Atrx – Transcriptional regulator ATRX in Mus musculus [Q61687] (entries 1 to 205 of 411)

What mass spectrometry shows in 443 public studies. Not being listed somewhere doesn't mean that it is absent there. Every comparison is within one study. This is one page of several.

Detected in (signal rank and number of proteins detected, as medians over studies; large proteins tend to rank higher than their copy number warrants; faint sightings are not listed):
  B16 cells  #170 of 5600 (1 study)
  lymph node T cells  #270 of 7000 (1 study)
  B16-F10 cells  #280 of 7400 (1 study)
  ML-1 cells  #290 of 7000 (1 study)
  cortical neurons (Mus musculus with West Nile virus)  #270 of 4800 (1 study)
  E0771 cells  #510 of 6000 (1 study)
  cortical astrocytes  #580 of 6500 (1 study)
  Th2 cells  #690 of 7200 (2 studies, 330 to 1100)
  NSC-34 cells  #660 of 6300 (1 study)
  embryo head  #720 of 7400 (1 study)
  spinal cord macrophages  #810 of 8400 (1 study)
  blood progenitor cells  #860 of 8300 (1 study)
  T cells  #770 of 6100 (3 studies, 690 to 2400)
  N9 microglia  #800 of 6300 (1 study)
  colon epithelium (Mus musculus with Citrobacter rodentium)  #810 of 6300 (1 study)
  B cells  #800 of 6000 (3 studies, 99 to 1500)
  spinal cord stem cell cultures  #760 of 4900 (1 study)
  primary neurons  #1100 of 9200 (1 study)
  neocortex  #800 of 5100 (1 study)
  activated splenocytes  #850 of 5000 (1 study)
  posterior presomitic mesoderm  #1000 of 7400 (1 study)
  spleen B cells  #950 of 5900 (2 studies, 930 to 980)
  anterior presomitic mesoderm  #1100 of 7500 (1 study)
  preMegE bone marrow progenitors  #850 of 4200 (1 study)
  somites  #1200 of 7500 (1 study)
  bone marrow pro/pre-B cells  #920 of 4200 (1 study)
  naive CD8+ T cells  #1000 of 4700 (2 studies, 760 to 1200)
  MH22a cells  #1200 of 6300 (1 study)
  spinal cord neural stem cells  #1100 of 5400 (1 study)
  forebrain  #1300 of 7600 (1 study)
  MutuDC cells  #1300 of 6400 (1 study)
  activated CD4+ T cells  #1100 of 4600 (2 studies, 780 to 1400)
  activated B cells  #1400 of 7800 (2 studies, 1300 to 1500)
  preCFU-E bone marrow progenitors  #1100 of 4400 (1 study)
  fibroblasts  #1300 of 6400 (2 studies, 1200 to 1400)
  cancer-associated fibroblasts  #1200 of 5500 (1 study)
  CGR8 cells  #1300 of 6000 (1 study)
  inhibitory forebrain neurons  #1100 of 3800 (1 study)
  GT1-7 cells  #1100 of 4200 (1 study)
  kidney medullary cells  #1100 of 4200 (1 study)
  LM3 cells  #1300 of 5800 (1 study)
  NCU10K cells  #1100 of 3600 (1 study)
  bEnd.3 cells  #1300 of 5600 (1 study)
  Th17 cells  #1200 of 4600 (2 studies, 380 to 2100)
  LLC cells  #1400 of 5500 (1 study)
  lung tumor  #1300 of 5000 (2 studies, 1000 to 1600)
  MIN6 cells  #1400 of 5600 (2 studies, 1100 to 1700)
  embryo  #1400 of 5700 (1 study)
  forebrain excitatory neurons  #1300 of 4700 (1 study)
  head  #1500 of 5800 (1 study)
  Ba/F3 cells  #1400 of 5300 (2 studies, 1200 to 1600)
  embryonic stem cells  #1400 of 5000 (23 studies, middle half 920 to 1800)
  cortical GFP-negative cells  #1200 of 3900 (2 studies, 1200 to 1300)
  diaphragm  #1600 of 6100 (1 study)
  cytotoxic T cells  #1600 of 6600 (5 studies, 1500 to 2000)
  γδT17 cells  #1600 of 6100 (1 study)
  bone marrow inflammatory monocytes  #1700 of 6700 (1 study)
  Hoxb8-FL cells  #1000 of 2600 (1 study)
  CD8+ T cells  #1700 of 6700 (12 studies, middle half 1300 to 2300)
  dentate gyrus granule cell layer  #1300 of 3700 (1 study)
  CD4+ T cells  #1700 of 6600 (8 studies, middle half 1000 to 2000)
  glomerular endothelial cells  #1300 of 4000 (1 study)
  liver sinusoidal endothelial cells  #1700 of 6500 (1 study)
  AML cells  #1600 of 5600 (1 study)
  gastruloids  #1500 of 5000 (1 study)
  colon epithelial cells  #1800 of 6800 (3 studies, 910 to 2100)
  glomeruli  #2100 of 9700 (1 study)
  cortical neurons  #1600 of 5500 (7 studies, 290 to 2800)
  lineage-negative bone marrow cells  #1400 of 4000 (1 study)
  calvarial osteoblasts  #1600 of 4800 (1 study)
  alveolar type 2 cells  #1400 of 3700 (1 study)
  naive CD4+ T cells  #1400 of 3800 (3 studies, 870 to 1700)
  iKras PDAC cells  #1600 of 5100 (1 study)
  spleen T cells  #1300 of 3300 (1 study)
  IMG microglial cells  #2100 of 7700 (2 studies, 1800 to 2300)
  thymus  #2100 of 7900 (2 studies, 1900 to 2300)
  ovary  #2000 of 6900 (2 studies, 1700 to 2300)
  bone marrow-derived macrophages  #1900 of 6200 (6 studies, 540 to 4400)
  neural retina  #1900 of 6200 (2 studies, 1700 to 2100)
  leukemia stem cells  #1900 of 6100 (2 studies, 1800 to 2000)
  brainstem  #1700 of 5000 (2 studies, 970 to 2500)
  blood basophils  #1500 of 3700 (1 study)
  fetal liver HSPCs  #1500 of 3800 (1 study)
  muscle satellite cells  #1300 of 2700 (1 study)
  cerebral microvessels  #1200 of 2300 (1 study)
  hepatoma cells  #2300 of 8600 (1 study)
  CLU177 cells  #1600 of 4100 (1 study)
  skin fibroblasts  #1800 of 5400 (1 study)
  NIH-3T3 cells  #1800 of 4900 (7 studies, 1000 to 3000)
  embryonic fibroblasts  #1900 of 5500 (21 studies, middle half 1500 to 2600)
  neural progenitor cells  #1800 of 4600 (2 studies, 1100 to 2500)
  bone marrow monocytes  #1700 of 4100 (1 study)
  mesangial cells  #1600 of 3500 (1 study)
  induced regulatory T cells  #1600 of 3800 (1 study)
  BV-2 cells  #2200 of 6200 (3 studies, 1900 to 4100)
  AML12 cells  #1800 of 4100 (3 studies, 1500 to 2700)
  pluripotent stem cells  #2300 of 7000 (1 study)
  lung tumor-derived cells  #1300 of 2000 (1 study)
  spermatogonia  #2200 of 5900 (2 studies, 1900 to 2400)
  hepatocytes  #2400 of 6600 (3 studies, 1800 to 4000)
  cardiomyocytes  #1700 of 3500 (2 studies, 360 to 3100)
  pancreatic cancer cells  #2500 of 7100 (1 study)
  podocytes  #2500 of 7400 (1 study)
  T-cell blasts  #1900 of 4100 (1 study)
  peritoneal exudate cells  #2000 of 4700 (1 study)
  osteoclasts  #1700 of 3400 (1 study)
  primary myoblasts  #2100 of 5000 (2 studies, 1300 to 2900)
  spleen  #2500 of 6800 (10 studies, middle half 1700 to 3300)
  muscle stem cells  #2300 of 5900 (2 studies, 2200 to 2400)
  neural stem cells  #1900 of 4000 (3 studies, 1100 to 2800)
  striatum  #2600 of 7200 (4 studies, 1600 to 5000)
  bone marrow-derived dendritic cells (Mus musculus with Murine coronavirus)  #1500 of 2600 (1 study)
  mIMCD-3 cells  #2200 of 5100 (2 studies, 1400 to 2900)
  natural killer cells  #2000 of 4600 (2 studies, 1200 to 2900)
  cardiac outflow tract  #2400 of 6200 (1 study)
  intestinal organoids  #2200 of 5300 (2 studies, 1100 to 3400)
  marginal zone B cells  #2200 of 4900 (1 study)
  splenic marginal zone B cells  #2200 of 4900 (1 study)
  Y1 cells  #1800 of 3400 (1 study)
  immortalized macrophages  #2200 of 4900 (1 study)
  cortical cultures (Mus musculus with Human alphaherpesvirus 1)  #2000 of 4100 (1 study)
  microglia  #2500 of 6000 (9 studies, middle half 2000 to 3200)
  bone marrow-derived dendritic cells  #1800 of 3200 (1 study)
  immortalized bone marrow-derived macrophages  #2200 of 4800 (4 studies, 1900 to 2700)
  dorsal root ganglion  #3000 of 8800 (2 studies, 2300 to 3700)
  brain  #2500 of 6100 (19 studies, middle half 1900 to 3300)
  peritoneal mast cells  #2200 of 4700 (1 study)
  cortical cultures  #2100 of 4200 (1 study)
  kidney  #2700 of 6800 (7 studies, 920 to 4900)
  cerebral cortex  #2600 of 6300 (9 studies, middle half 1500 to 3400)
  Neuro-2a cells  #2800 of 6900 (3 studies, 2000 to 3400)
  brain endothelial cells  #2300 of 4900 (4 studies, 750 to 4700)
  pancreatic islets  #3100 of 8400 (3 studies, 2700 to 4700)
  liver endothelial cells  #2200 of 4100 (1 study)
  tenocytes  #2700 of 6200 (1 study)
  MEF cells  #2500 of 5100 (1 study)
  hippocampal CA pyramidal cell layer  #2100 of 3800 (1 study)
  blastocyst  #2300 of 4400 (3 studies, 1800 to 2800)
  lung fibroblasts  #3000 of 7100 (1 study)
  frontal cortex  #2600 of 5400 (2 studies, 2400 to 2800)
  astrocytes  #2800 of 6200 (1 study)
  heart  #2600 of 5400 (6 studies, 1300 to 3600)
  glomerulus  #2600 of 5100 (4 studies, 2100 to 2800)
  neuroblastoma tumor  #3300 of 8200 (2 studies, 2800 to 3800)
  bone marrow neutrophils  #2300 of 4000 (3 studies, 1300 to 2500)
  J774A.1 cells  #2800 of 5900 (1 study)
  lung neutrophils  #2400 of 4200 (1 study)
  liver  #2800 of 5800 (32 studies, middle half 2200 to 3500)
  macrophages  #2700 of 5500 (2 studies, 2100 to 3300)
  intestine  #3200 of 7600 (3 studies, 2600 to 4000)
  thalamus  #3500 of 8800 (1 study)
  prefrontal cortex  #2800 of 5600 (4 studies, 2200 to 3700)
  intestinal epithelial cells  #3200 of 7300 (1 study)
  kidney glomerulus  #3500 of 8800 (1 study)
  ileum  #3000 of 6100 (1 study)
  retinal progenitor cells  #2600 of 4700 (1 study)
  KP-1 cells  #2300 of 3600 (1 study)
  mast cells  #3100 of 6600 (1 study)
  Pfa1 cells  #2500 of 4100 (1 study)
  cerebellum  #3100 of 6300 (6 studies, 1800 to 4200)
  small intestine epithelium  #2700 of 4900 (1 study)
  proximal colon  #3000 of 5900 (1 study)
  hematopoietic progenitor cells  #3200 of 6600 (1 study)
  hippocampus  #2700 of 4900 (18 studies, middle half 2200 to 3200)
  spermatocytes  #3300 of 7000 (1 study)
  preosteoclasts  #2900 of 5600 (1 study)
  RAW264.7 cells  #2800 of 5100 (4 studies, 1700 to 3100)
  small intestine  #3100 of 6000 (2 studies, 3000 to 3200)
  hippocampal neurons  #3400 of 7300 (2 studies, 3400 to 3500)
  Hoxb8-derived macrophages  #2900 of 5100 (2 studies, 1900 to 3900)
  cortex  #2600 of 4200 (1 study)
  small cell lung cancer cells  #3100 of 5700 (1 study)
  lung  #3200 of 6000 (16 studies, middle half 2000 to 4000)
  distal colon  #3200 of 6000 (1 study)
  epididymal white adipose tissue  #2900 of 4800 (1 study)
  Hoxb8 progenitor cells  #2900 of 4800 (1 study)
  pancreatic epithelial cells  #3100 of 5400 (1 study)
  gastric epithelial cells  #2800 of 4400 (1 study)
  retina  #2900 of 4500 (10 studies, middle half 1600 to 3000)
  Hepa 1-6 cells  #3800 of 7800 (1 study)
  pericytes  #3100 of 5000 (1 study)
  subcutaneous adipose tissue  #3500 of 6200 (2 studies, 2300 to 4600)
  splenic red pulp macrophages  #3500 of 6400 (1 study)
  paw skin  #3700 of 6900 (2 studies, 3400 to 3900)
  C2C12 cells  #3400 of 6100 (2 studies, 3200 to 3700)
  blood myeloid cells  #3500 of 6000 (1 study)
  visceral adipose tissue  #3600 of 6300 (2 studies, 2700 to 4400)
  forearm bone  #3700 of 6400 (1 study)
  BMA3.1A7 cells  #3500 of 5500 (1 study)
  liver-recruited macrophages  #3200 of 4600 (1 study)
  lung adenocarcinoma cells  #3600 of 5500 (1 study)
  femur  #3900 of 6200 (1 study)
  pelvis  #3900 of 6100 (1 study)
  testis  #4800 of 8900 (2 studies)
  brown adipose tissue  #4100 of 6600 (2 studies, 3700 to 4600)
  colon  #4900 of 8800 (3 studies, 4500 to 6300)
  thoracic aorta  #4700 of 7900 (1 study)
  stomach  #4600 of 7700 (3 studies, 3300 to 4900)
  peritoneal macrophages  #4400 of 6800 (1 study)
  sciatic nerve  #4500 of 7100 (2 studies, 4000 to 4900)
  large intestine  #4500 of 7300 (1 study)
  adipose tissue  #4400 of 6500 (1 study)
  cultured microglia  #4700 of 7000 (1 study)
  gonadal white adipocytes  #4900 of 7600 (1 study)
  spinal cord  #4800 of 6900 (1 study)